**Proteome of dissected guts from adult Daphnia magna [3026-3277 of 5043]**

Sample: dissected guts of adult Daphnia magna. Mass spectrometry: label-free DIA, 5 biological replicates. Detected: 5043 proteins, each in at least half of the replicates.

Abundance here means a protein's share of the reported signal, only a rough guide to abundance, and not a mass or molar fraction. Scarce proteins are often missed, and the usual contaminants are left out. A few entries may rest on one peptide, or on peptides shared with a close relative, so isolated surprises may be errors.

- APZ42_018070, Interferon-stimulated 20 kDa exonuclease 2-like protein [A0A164ZDC5]	18 ppm
- APZ42_018066, UPF0663 transmembrane protein [A0A164ZDI5]	18 ppm
- APZ42_031747, RIBOSOMAL_L9 domain-containing protein [A0A164MLJ2]	18 ppm
- APZ42_011735, Thioredoxin domain-containing protein [A0A0P5YJW8]	18 ppm
- APZ42_005527, Peptidyl-prolyl cis-trans isomerase [A0A164GEE8]	18 ppm
- APZ42_023452, Store-operated calcium entry-associated regulatory factor [A0A0N8CV36]	18 ppm
- APZ42_017597, DNA-directed RNA polymerase subunit [A0A164ZZ64]	18 ppm
- APZ42_034487, Putative Torsin-1A-interacting protein 2 [A0A164K868]	18 ppm
- APZ42_013975, Uncharacterized protein [A0A162QBI8]	18 ppm
- APZ42_005828, Uncharacterized protein [A0A162D4J1]	18 ppm
- APZ42_023418, Putative FAD synthase [A0A164UZ16]	18 ppm
- APZ42_022410, Putative Serine/threonine-protein kinase N2 [A0A164VHU6]	18 ppm
- APZ42_023683, Dedicator of cytokinesis protein [A0A164UPQ4]	18 ppm
- APZ42_028780, U4/U6.U5 tri-snRNP-associated protein 2 [A0A164QDX9]	18 ppm
- EOG090X0FS9, 39S ribosomal protein L43, mitochondrial [A0A4Y7MJC2]	18 ppm
- APZ42_026622, 85/88 kDa calcium-independent phospholipase A2 [A0A0P5V4W6]	18 ppm
- APZ42_025547, Protein kish [A0A164SY74]	18 ppm
- APZ42_016353, Neurabin-1-like protein [A0A0P5ANA8]	18 ppm
- EOG090X01A3, EOG090X01A3 [A0A0P5KIR2]	18 ppm
- APZ42_013968, Serine proteinase [A0A0P5YCE3]	18 ppm, seen in 4 of 5
- APZ42_030268, Ribosomal RNA-processing protein 43 [A0A0P6GP26]	18 ppm
- APZ42_019360, Neutral alpha-glucosidase AB [A0A164YI84]	18 ppm
- APZ42_025364, Asparagine-linked glycosylation protein 6 homolog [A0A164T5C7]	18 ppm
- APZ42_029500, Superkiller viralicidic activity 2 2 [A0A164PND2]	18 ppm
- APZ42_020605, Protein GPR108 [A0A164X9F0]	18 ppm
- APZ42_016312, Transmembrane protein 199 [A0A165ACZ7]	18 ppm
- APZ42_022281, Transmembrane protein 87A [A0A0P6DZD0]	18 ppm
- APZ42_031273, Replication factor C subunit 2 [A0A164MZD4]	18 ppm
- APZ42_029493, c-Myc promoter-binding protein [A0A164PM75]	18 ppm
- APZ42_016794, Influenza virus NS1A-binding protein [A0A165A5K7]	18 ppm
- APZ42_022908, 15-oxoprostaglandin 13-reductase [A0A0P4XMF8]	18 ppm
- APZ42_034453, Acyl-CoA:lysophosphatidylglycerol acyltransferase [A0A0P5M6A9]	18 ppm
- APZ42_016300, eIF-2B GDP-GTP exchange factor subunit epsilon [A0A0N8ERC9]	18 ppm
- APZ42_032748, Pancreatic lipase-related protein 2 [A0A0P5D3W2]	17 ppm
- APZ42_027442, UPF0047 protein C4A8.02c [A0A0P5FG73]	17 ppm
- APZ42_034133, Pre-mRNA-splicing factor ATP-dependent RNA Helicase DHX15 [A0A0P4WNI8]	17 ppm
- APZ42_030620, Replication protein A subunit [A0A164NPL0]	17 ppm
- APZ42_018675, Phenylalanyl-tRNA synthetase [A0A0P5ZKJ8]	17 ppm
- APZ42_023124, Alpha-mannosidase [A0A0P5C924]	17 ppm
- APZ42_029513, Serine/threonine-protein kinase/endoribonuclease IRE2 [A0A164PM62]	17 ppm
- APZ42_024010, Trafficking protein particle complex subunit 8 [A0A164UD50]	17 ppm
- APZ42_023905, Patj [A0A162DFX9]	17 ppm
- APZ42_018429, Protein kinase domain-containing protein [A0A162CQZ0]	17 ppm
- APZ42_011339, Uncharacterized protein [A0A0P5Z9X6]	17 ppm
- APZ42_023769, Dephospho-CoA kinase domain-containing protein [A0A164U4I3]	17 ppm
- EOG090X078K, EOG090X078K [A0A4Y7MP29]	17 ppm
- APZ42_030473, Rabconnectin-3A [A0A164NJN9]	17 ppm
- APZ42_008054, Electron transfer flavoprotein-ubiquinone oxidoreductase [A0A164EWC0]	17 ppm
- APZ42_019822, Pseudouridine-metabolizing bifunctional protein [A0A164XRG1]	17 ppm
- APZ42_032378, Selenoprotein O [A0A0N8DAV5]	17 ppm
- APZ42_021695, Ubiquitin thioesterase OTU1 [A0A0P5S8Z6]	17 ppm
- APZ42_026559, ANK_REP_REGION domain-containing protein [A0A164S504]	17 ppm
- APZ42_028036, RNA helicase [A0A0P5ADN5]	17 ppm
- APZ42_033014, Putative 4-coumarate--CoA ligase 3 [A0A164LGB0]	17 ppm, seen in 4 of 5
- APZ42_014595, Sodium/hydrogen exchanger [A0A162PRE8]	17 ppm
- APZ42_020715, Nuclear cap-binding protein subunit 3 [A0A0P5YQ54]	17 ppm
- APZ42_021270, RNA helicase [A0A164WTL9]	17 ppm
- APZ42_034036, SECA_MOTOR_DEAD domain-containing protein [A0A164KI17]	17 ppm
- APZ42_011794, Kelch domain-containing protein 10 [A0A0N8B0X5]	17 ppm
- APZ42_017916, DnaJ subfamily C member 13 [A0A164ZFK0]	17 ppm
- APZ42_015736, E3 ubiquitin-protein ligase [A0A162N9M3]	17 ppm
- APZ42_015932, DNA topoisomerase [A0A162NGX0]	17 ppm
- APZ42_011390, Solute carrier organic anion transporter family member [A0A0P5VQM5]	17 ppm
- APZ42_017333, C1q domain-containing protein [A0A164ZU55]	17 ppm
- APZ42_012087, Acetyl-CoA carboxylase [A0A162S3C6]	17 ppm
- APZ42_024541, Complex I-B14.7 [A0A164TZ31]	17 ppm
- APZ42_015342, DNA helicase [A0A0P5XH75]	17 ppm
- APZ42_022765, Lactosylceramide [A0A164VT23]	17 ppm
- APZ42_014111, E3 ubiquitin-protein ligase hyd [A0A162Q010]	17 ppm
- APZ42_021392, NECAP-like protein [A0A164WP81]	17 ppm, seen in 4 of 5
- APZ42_032734, Rab11 family-interacting protein [A0A164LUX2]	17 ppm
- APZ42_026175, Serine/threonine-protein kinase SRPK1 [A0A164SFC4]	17 ppm
- APZ42_006781, Putative Cation-transporting ATPase [A0A164FPN4]	17 ppm
- APZ42_027205, 25-hydroxyvitamin D-1 alpha hydroxylase, mitochondrial [A0A0N8D5Z3]	17 ppm
- APZ42_025864, Uncharacterized protein [A0A164SNW7]	17 ppm
- APZ42_015603, 39S ribosomal protein L51, mitochondrial [A0A162NTW0]	17 ppm
- APZ42_032916, Chitinase domain-containing protein 1 [A0A162D8F7]	17 ppm
- APZ42_010865, Insulin growth factor 2 mRNA-binding 2-like protein [A0A162T8K0]	17 ppm
- APZ42_017914, Cullin-5 [A0A164ZF56]	17 ppm
- APZ42_029114, Vesicle transport through interaction with t-SNAREsA [A0A0P5F9Q6]	17 ppm
- EOG090X09ZU, Abhydrolase domain-containing protein 13 [A0A4Y7MKJ4]	17 ppm
- APZ42_027192, Kazrin [A0A0P5ZBL5]	17 ppm
- APZ42_015625, RWD domain-containing protein [A0A0P5ZFV7]	17 ppm
- APZ42_015734, Uncharacterized protein [A0A162NPP4]	17 ppm
- APZ42_014832, HECT-type E3 ubiquitin transferase [A0A162NX99]	17 ppm
- APZ42_025209, DNA helicase [A0A164TCE2]	17 ppm
- APZ42_026672, Probable tRNA N6-adenosine threonylcarbamoyltransferase [A0A0P5ZB64]	17 ppm
- APZ42_002210, Component of oligomeric Golgi complex 7 [A0A164IFH8]	17 ppm
- APZ42_023488, Neuroglian [A0A0N7ZNR6]	17 ppm
- APZ42_021175, Spermatogenesis-associated protein [A0A164X2D4]	17 ppm
- APZ42_030514, WASH complex subunit strumpellin [A0A164NLJ2]	17 ppm
- APZ42_021132, Phospholipid-transporting ATPase [A0A164X0Q0]	17 ppm
- APZ42_030312, Autophagy-related protein 9 [A0A0P6GFI4]	17 ppm
- EOG090X0CWA, Ribosomal RNA-processing protein 42 [A0A4Y7MH97]	17 ppm
- APZ42_018663, Fumarylacetoacetase [A0A164YQG7]	17 ppm
- EOG090X0IT3, EOG090X0IT3 [A0A0P5G051]	17 ppm
- APZ42_028638, U6 snRNA-associated Sm-like protein LSm2 [A0A0P6ETN8]	17 ppm
- APZ42_019490, MAGUK p55 subfamily member 6 [A0A164Y7P7]	17 ppm
- APZ42_016928, Vesicle transport through interaction with t-SNAREsB [A0A0P5PMF6]	17 ppm
- APZ42_034127, Neuroligin-4 [A0A164KGR1]	17 ppm
- APZ42_017723, E3 ubiquitin-protein ligase TRIP12 [A0A162CJF2]	17 ppm
- APZ42_012091, Putative EH domain-binding protein 1 [A0A162S2M8]	17 ppm
- APZ42_028402, SECA_MOTOR_DEAD domain-containing protein [A0A162D733]	17 ppm
- APZ42_029836, Titin [A0A164P9X9]	17 ppm
- APZ42_029680, ER membrane protein complex subunit 6 [A0A164PEL6]	17 ppm
- APZ42_024814, Sjoegren syndrome/scleroderma autoantigen [A0A0P5VGX9]	17 ppm
- EOG090X0KPP, Eukaryotic translation initiation factor 1A domain-containing protein [A0A0P5X5B8]	17 ppm
- APZ42_028202, Carboxylic ester hydrolase [A0A164QL50]	17 ppm, seen in 4 of 5
- APZ42_019854, Putative RNA-binding protein 19 [A0A0P5SLV3]	17 ppm
- APZ42_027331, 1,4-alpha-glucan branching enzyme [A0A0P5EBW9]	17 ppm
- EOG090X0D1G, EOG090X0D1G [A0A4Y7MSN3]	17 ppm
- APZ42_013173, Uridine kinase [A0A0N8C922]	17 ppm
- APZ42_022147, HEAT repeat-containing protein [A0A0P5W5B2]	17 ppm
- APZ42_018552, Septin-type G domain-containing protein [A0A164Z0N9]	17 ppm
- APZ42_018673, 28S ribosomal protein S18-2, mitochondrial [A0A0P5T1H3]	17 ppm
- APZ42_020229, WW domain-binding protein [A0A0P5BPX6]	17 ppm
- APZ42_011418, Replication protein A 32 kDa subunit [A0A0P5F3S8]	17 ppm
- APZ42_025423, Fanconi anemia group I protein [A0A164T3I7]	17 ppm
- APZ42_018311, Muscle-specific-like protein [A0A162CHG6]	17 ppm
- APZ42_019706, Putative Dystrophin [A0A162CEL4]	17 ppm
- APZ42_019189, Chromodomain-Helicase-DNA-binding protein Mi-2 [A0A0P4XMH4]	17 ppm
- APZ42_019194, Alanine--glyoxylate aminotransferase [A0A0P6A9Q3]	17 ppm
- APZ42_023172, Nuclear pore complex protein Nup85 [A0A0N8CSH8]	17 ppm
- APZ42_017992, Secretory carrier-associated membrane protein [A0A0P5BH36]	17 ppm
- APZ42_012388, DNA replication licensing factor MCM2 [A0A162RSJ2]	17 ppm
- EOG090X0FYD, EOG090X0FYD [A0A0P5I8G0]	17 ppm
- APZ42_022109, 39S ribosomal protein L37, mitochondrial [A0A0N8D282]	17 ppm
- APZ42_034094, Tryptophanyl-tRNA synthetase [A0A164KFU3]	17 ppm
- APZ42_022406, Putative Phosphatase 1 regulatory subunit 12B protein [A0A164VH46]	17 ppm
- APZ42_011653, Bridging integrator 3 [A0A162SVL5]	17 ppm
- APZ42_019291, HIV Tat-specific factor [A0A0N8BCQ5]	17 ppm
- APZ42_024318, Tether containing UBX domain for GLUT4 [A0A164UME8]	16 ppm
- APZ42_019231, P-type Cu(+) transporter [A0A164YEM5]	16 ppm
- APZ42_012674, Guided entry of tail-anchored proteins factor 1 [A0A162RKQ0]	16 ppm
- APZ42_025751, Myotubularin-related protein 5 [A0A164SU02]	16 ppm
- APZ42_034436, Serine/threonine-protein kinase TOR [A0A164K7C0]	16 ppm
- APZ42_019320, Transcription initiation factor IIF subunit alpha [A0A164YHV0]	16 ppm
- APZ42_010776, AIG1-type G domain-containing protein [A0A164D7K7]	16 ppm
- APZ42_026329, DnaJ subfamily C member 1 [A0A164SDC0]	16 ppm
- APZ42_022056, I-kappa-B kinase [A0A0P5B9C1]	16 ppm
- APZ42_019608, Eukaryotic translation initiation factor 4E transporter [A0A0P5JE47]	16 ppm
- APZ42_028390, Glucose-fructose oxidoreductase domain-containing protein [A0A0N7ZTD8]	16 ppm
- APZ42_017702, Interferon regulatory factor 2-binding protein 2-A [A0A164ZN74]	16 ppm
- Ciao1, Probable cytosolic iron-sulfur protein assembly protein Ciao1 [A0A164QSY7]	16 ppm
- APZ42_031515, EKC/KEOPS complex subunit TPRKB [A0A162DBC8]	16 ppm
- APZ42_000970, Rho-associated protein kinase 2 [A0A162C8J5]	16 ppm
- APZ42_011282, Putative SH2 domain-containing protein 3C [A0A162SJI6]	16 ppm
- APZ42_004333, Replication factor C subunit 3 [A0A0P6CPC7]	16 ppm
- APZ42_016760, TBC1 domain family member 22B [A0A165A4Z5]	16 ppm
- APZ42_025019, UPF0533 protein [A0A164TJS7]	16 ppm
- APZ42_028583, Myotubularin-related protein [A0A0P5PPZ0]	16 ppm
- APZ42_015609, E3 ubiquitin-protein ligase listerin [A0A162NSF1]	16 ppm
- APZ42_018099, Arginyl-tRNA--protein transferase 1 [A0A164ZCI6]	16 ppm
- APZ42_020280, SON of sevenless protein [A0A164XL06]	16 ppm
- APZ42_012239, Dipeptidyl peptidase [A0A0P5Y341]	16 ppm
- APZ42_011921, GPI transamidase component PIG-S [A0A0P5ZF91]	16 ppm
- APZ42_031293, Alpha-2-macroglobulin receptor-associated protein [A0A0P5F3Z0]	16 ppm
- APZ42_030750, Glycerate kinase [A0A164NAX0]	16 ppm
- APZ42_015013, Protein odr-4 [A0A162P4D0]	16 ppm
- APZ42_022503, Globin domain-containing protein [A0A164VL79]	16 ppm, seen in 4 of 5
- EOG090X0NWO, Transcription elongation factor SPT4 [A0A0P5Q3D4]	16 ppm
- APZ42_012839, RNA cytidine acetyltransferase [A0A0P5L8P5]	16 ppm
- APZ42_023321, 1,4-alpha-glucan branching enzyme [A0A0P5DSC3]	16 ppm
- APZ42_001512, Notchless protein 1 [A0A164IXK4]	16 ppm
- APZ42_012481, 3-oxo-5-alpha-steroid 4-dehydrogenase (NADP(+)) [A0A0P5T180]	16 ppm
- APZ42_018102, Transmembrane protein [A0A0P5R3T1]	16 ppm
- APZ42_015610, Dynein light chain Tctex-type [A0A0P5ZKH0]	16 ppm
- APZ42_011297, Phosphodiesterase [A0A0N8D681]	16 ppm
- APZ42_026805, Exportin-T [A0A0N7ZZ82]	16 ppm
- APZ42_029596, Nicotinate phosphoribosyltransferase [A0A162D562]	16 ppm
- APZ42_012363, PRKR-interacting protein [A0A0P5LZT1]	16 ppm
- APZ42_024809, Putative Non-specific serine/threonine protein kinase [A0A0P5WNT8]	16 ppm
- APZ42_011068, Microtubule-associated protein [A0A162T6H4]	16 ppm
- APZ42_025852, Protein SCAF8-like [A0A164SPH8]	16 ppm
- APZ42_027679, Type VII secretion system protein EssD-like domain-containing protein [A0A164R6U5]	16 ppm
- APZ42_022186, Epidermal growth factor receptor substrate 15 1-like protein [A0A164W4E2]	16 ppm
- APZ42_014341, Guanine nucleotide exchange factor MCF2L2-like protein [A0A162Q7X0]	16 ppm
- APZ42_028321, Circadian clock-controlled protein [A0A0P4WVH3]	16 ppm
- EOG090X06HD, Peptide-N(4)-(N-acetyl-beta-glucosaminyl)asparagine amidase [A0A164TWI6]	16 ppm
- APZ42_025787, Neuropathy target esterase sws [A0A164SV07]	16 ppm
- APZ42_018480, Mitochondrial nucleoid factor 1 [A0A162CQK3]	16 ppm
- APZ42_005217, ABC transporter, subfamily ABCB/MDR [A0A164GKV5]	16 ppm
- APZ42_017319, TBC1 domain family member [A0A0P4ZEF6]	16 ppm
- EOG090X0AIN, Peroxisome assembly protein 12 [A0A0P5G426]	16 ppm
- APZ42_012893, Btb/poz domain-containing protein [A0A0P5EN17]	16 ppm, seen in 3 of 5
- APZ42_023761, Alpha-type protein kinase domain-containing protein [A0A164U412]	16 ppm
- APZ42_033659, Protein C12.2 [A0A164KSD1]	16 ppm
- APZ42_027645, Putative Zormin [A0A164R695]	16 ppm, seen in 4 of 5
- APZ42_034439, L-fucose kinase [A0A164K7B0]	16 ppm
- APZ42_011067, Sorting nexin-4 [A0A0P5K093]	16 ppm
- APZ42_031712, Putative Mannose-P-dolichol utilization defect 1 protein [A0A164ML68]	16 ppm
- APZ42_022285, Golgin-84 [A0A0N8DCY0]	16 ppm
- APZ42_024497, Allantoinase [A0A164TY02]	16 ppm
- APZ42_033698, Putative ATP-dependent RNA helicase DHX33 [A0A164KTX8]	16 ppm
- APZ42_015375, BAX inhibitor 1 [A0A162PF80]	16 ppm, seen in 4 of 5
- APZ42_028622, Putative Telomerase-binding protein EST1A [A0A0P5ANQ7]	16 ppm
- APZ42_016705, Galactokinase [A0A165A3N5]	16 ppm
- APZ42_012043, 39S ribosomal protein L18, mitochondrial [A0A0P5UB92]	16 ppm
- EOG090X0FQ9, Small ribosomal subunit protein mS26 [A0A4Y7MN41]	16 ppm
- APZ42_017649, Lanosterol 14-alpha demethylase [A0A164ZZS4]	16 ppm
- APZ42_026376, Importin-11 [A0A0P5XLG9]	16 ppm
- APZ42_013314, Cyclin-dependent kinase 10 [A0A162QWC7]	16 ppm
- APZ42_004696, Uncharacterized protein [A0A162BZX3]	16 ppm
- APZ42_015060, Uncharacterized protein [A0A162P513]	16 ppm
- APZ42_022731, Inositol hexakisphosphate and diphosphoinositol-pentakisphosphate kinase [A0A0P6FXX0]	16 ppm
- APZ42_030570, ATP receptor [A0A0N8E550]	16 ppm
- APZ42_017089, Putative Dystrophin [A0A165A1A8]	16 ppm
- APZ42_021747, NAD kinase 2, mitochondrial [A0A164WHV8]	16 ppm
- APZ42_001480, Nose resistant to fluoxetine protein [A0A164IYC3]	16 ppm
- APZ42_023091, Putative Mitogen-activated protein kinase kinase kinase kinase 4 [A0A164V6S8]	16 ppm
- APZ42_028680, Ribonuclease Z [A0A0P5Z1F6]	16 ppm
- APZ42_028338, Putative Survival motor neuron protein [A0A162D7F4]	16 ppm
- APZ42_018359, Putative Rho-related GTP-binding protein RhoU [A0A0P5J9Z3]	16 ppm
- APZ42_014755, Putative Splicing factor U2af 38 kDa subunit [A0A162PKZ1]	16 ppm
- APZ42_021051, Putative Sodium-coupled neutral amino acid transporter 7 [A0A164WXX3]	16 ppm
- APZ42_033025, Endoplasmic reticulum-Golgi intermediate compartment protein [A0A0P6AUV6]	16 ppm
- APZ42_015988, Protein-serine/threonine phosphatase [A0A162NJ95]	16 ppm
- APZ42_008335, Uncharacterized protein [A0A164EQ33]	16 ppm
- APZ42_019584, Putative Vacuolar protein sorting-associated protein 37B [A0A0N8DQ57]	15 ppm
- APZ42_010947, 5'-AMP-activated protein kinase subunit beta-1 [A0A0P5PKK7]	15 ppm
- APZ42_026743, Uncharacterized protein [A0A0P5SEU4]	15 ppm
- APZ42_013205, DNA-directed RNA polymerase subunit beta [A0A162R4L9]	15 ppm
- APZ42_011507, COP9 signalosome complex subunit [A0A0P5RA23]	15 ppm
- APZ42_027269, Saposin B-type domain-containing protein [A0A164RER5]	15 ppm, seen in 4 of 5
- APZ42_022291, Protein kinase domain-containing protein [A0A164VDY5]	15 ppm
- APZ42_028080, NIF3-like protein 1 [A0A164QSW5]	15 ppm
- APZ42_024522, 39S ribosomal protein L27, mitochondrial [A0A164TX28]	15 ppm
- APZ42_017327, STE20 serine/threonine-protein kinase [A0A164ZT33]	15 ppm
- APZ42_018791, Discoidin domain receptor [A0A0P5ZFD6]	15 ppm
- APZ42_026499, WD repeat-containing protein 3 [A0A0P5XCZ6]	15 ppm
- APZ42_025704, Protein SDA1 [A0A0P5BBS1]	15 ppm
- APZ42_021381, Elongation of very long chain fatty acids-like protein [A0A164WQP2]	15 ppm
- APZ42_021758, Superoxide dismutase [A0A164WH66]	15 ppm
- APZ42_031772, Glutamine-dependent NAD(+) synthetase [A0A0N8E240]	15 ppm
- APZ42_015682, Conserved oligomeric Golgi complex subunit 6 [A0A162NRE6]	15 ppm
- APZ42_026555, Protein kinase domain-containing protein [A0A162ED32]	15 ppm
- APZ42_031614, Tr-type G domain-containing protein [A0A164MR09]	15 ppm
- APZ42_015899, Serine hydrolase [A0A162NFE2]	15 ppm
- APZ42_032824, TBC1 domain family member 23 [A0A164LWW9]	15 ppm
- APZ42_014338, WD repeat domain phosphoinositide-interacting protein 2 [A0A0P6D3J7]	15 ppm
- APZ42_032187, GPN-loop GTPase 3 [A0A164M828]	15 ppm
- APZ42_025968, Voltage-dependent calcium channel subunit alpha-2/Delta-3 [A0A164SLC4]	15 ppm
- APZ42_034378, Transducin beta protein 3 [A0A162CAN5]	15 ppm
- APZ42_030477, NAD-dependent deacetylase sirtuin-2 [A0A0P5CJZ6]	15 ppm
- APZ42_015268, TYR_PHOSPHATASE_2 domain-containing protein [A0A0P5H7J9]	15 ppm
- APZ42_013670, Adenylate kinase isoenzyme 6 homolog [A0A162QRD2]	15 ppm
- APZ42_034396, CCA tRNA nucleotidyltransferase 1, mitochondrial [A0A0P5CF70]	15 ppm
- APZ42_028216, Uncharacterized protein [A0A164QKJ9]	15 ppm
- APZ42_015389, Carboxypeptidase Q [A0A0P6GPG4]	15 ppm
- APZ42_019068, DnaJ subfamily A member 3, mitochondrial [A0A0P5LTV8]	15 ppm
- APZ42_013969, AIG1-type G domain-containing protein [A0A162QBR1]	15 ppm
- APZ42_017959, Putative Cys-loop ligand-gated ion channel subunit protein [A0A164ZGI9]	15 ppm